== Adenosine 5'-monophosphoramidase (NCU06876) in Neurospora crassa [Q7S3H7] ==

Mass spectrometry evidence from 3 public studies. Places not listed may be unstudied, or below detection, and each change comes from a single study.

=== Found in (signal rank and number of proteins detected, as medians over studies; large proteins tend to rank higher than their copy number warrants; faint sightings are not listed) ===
- mycelium [rank 1300 of 3600 (1 study)]
- cultured cells [rank 1200 of 3200 (2 studies, 1000 to 1400)]
- conidia [rank 1500 of 3600 (1 study)]